# Trp1, Translocation protein SEC62, Drosophila melanogaster

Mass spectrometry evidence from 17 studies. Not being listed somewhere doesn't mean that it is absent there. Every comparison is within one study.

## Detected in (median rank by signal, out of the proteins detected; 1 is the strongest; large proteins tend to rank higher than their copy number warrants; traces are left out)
• male accessory gland: #140 of 1500 (1 study)
• prepupa: #580 of 6900 (1 study)
• testis: #1500 of 5700 (1 study)
• larva: #1400 of 5100 (2 studies, 1300 to 1500)
• S2R+ cells: #1500 of 4200 (1 study)
• whole body: #1500 of 3100 (3 studies, 960 to 1800)
• head: #2000 of 5300 (3 studies, 1800 to 2200)
• flight muscle: #1400 of 2200 (1 study)

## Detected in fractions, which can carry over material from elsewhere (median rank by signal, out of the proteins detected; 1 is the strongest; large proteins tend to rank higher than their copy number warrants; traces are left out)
• Kc167 cells, nucleus: #110 of 3600 (1 study)
• L2-4 cells, final pellet: #340 of 3300 (1 study)
• S2 cells, lipid droplets: #440 of 4100 (1 study)
• L2-4 cells, membranes: #580 of 3900 (1 study)
• L2-4 cells, soluble nuclear extract: #1100 of 3800 (1 study)

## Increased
• indirect flight muscles of adult Drosophila melanogaster | salm knockdown vs wild type | 1.9-fold (n=2)

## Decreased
• dissected guts of adult male Drosophila melanogaster | P. entomophila infection (16 h) vs uninfected | 1.6-fold (n=5)
• dissected guts of adult female Drosophila melanogaster | P. entomophila infection (16 h) vs uninfected | 2.4-fold (n=5)

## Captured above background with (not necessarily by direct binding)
• anti-FLAG pull-downs from Drosophila melanogaster OSCs expressing Shu-FLAG vs anti-FLAG pull-downs from Drosophila melanogaster OSCs expressing luciferase-FLAG | Shu-FLAG pull-down vs luciferase-FLAG pull-down | quantified only in Shu-FLAG (n=3)

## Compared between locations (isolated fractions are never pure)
• Drosophila melanogaster | jump muscle vs flight muscle | 2.4-fold higher (n=2)